Arabidopsis thaliana At1g28660 (GDSL esterase/lipase At1g28660)

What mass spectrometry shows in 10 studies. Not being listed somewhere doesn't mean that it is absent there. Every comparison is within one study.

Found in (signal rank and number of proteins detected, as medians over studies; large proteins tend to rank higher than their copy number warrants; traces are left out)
seedling; no. 2600 of 5600 (4 studies, 1500 to 3200)
whole plant; no. 3300 of 7700 (2 studies, 2700 to 3800)
leaf epidermis; no. 2600 of 3700 (1 study)
shoot; no. 3700 of 6100 (2 studies, 3300 to 4100)

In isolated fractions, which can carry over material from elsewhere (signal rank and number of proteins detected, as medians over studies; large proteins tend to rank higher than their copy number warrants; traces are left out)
hypocotyl, cytosol; no. 390 of 2900 (1 study)

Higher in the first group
Arabidopsis thaliana Col-0 plants | nitrogen starvation vs control with nitrogen | 2.5× (n=4)
Arabidopsis thaliana plants | nitrogen starvation vs control with nitrogen, in atg5 knockout | 1.9× (n=4)
Arabidopsis thaliana plants | nitrogen starvation vs control with nitrogen, in atg7 knockout | 2.6× (n=4)
Arabidopsis thaliana plants | nitrogen starvation vs control with nitrogen, in atg8 nine-gene mutant | 2.3× (n=4)

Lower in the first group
whole seedlings of Arabidopsis thaliana Col-0 grown 3 days in the dark | 96 h white light vs 0 h (etiolated) | 1.5× (n=3)
Arabidopsis thaliana plants | carbon starvation vs control with carbon, in atg8 nine-gene mutant | 1.8× (n=4)